Probable ubiquitin receptor RAD23a (RAD23A) in Arabidopsis thaliana [Q84L32]

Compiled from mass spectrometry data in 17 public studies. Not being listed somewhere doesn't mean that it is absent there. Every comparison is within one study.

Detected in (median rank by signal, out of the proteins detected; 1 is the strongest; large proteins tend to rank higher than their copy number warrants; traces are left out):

* root  #2400 of 7100 (4 studies, 2200 to 2600)
* whole plant  #2700 of 7700 (2 studies, 2700 to 2800)
* mature pollen  #2000 of 3700 (1 study)
* dry seed  #1700 of 2800 (1 study)
* seed  #3300 of 7800 (1 study)
* seedling  #3000 of 6000 (6 studies, 760 to 3800)
* cell suspension culture  #2900 of 4800 (1 study)

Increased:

* phosphate vs phosphate-starved, in Arabidopsis thaliana suspension cell cultures: 1.8× (n=4)

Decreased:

* 72 h white light vs 0 h (etiolated), in whole seedlings of Arabidopsis thaliana Col-0 grown 3 days in the dark: 1.6× (n=3)
* nitrogen starvation vs control with nitrogen, in Arabidopsis thaliana Col-0 plants: 1.5× (n=4)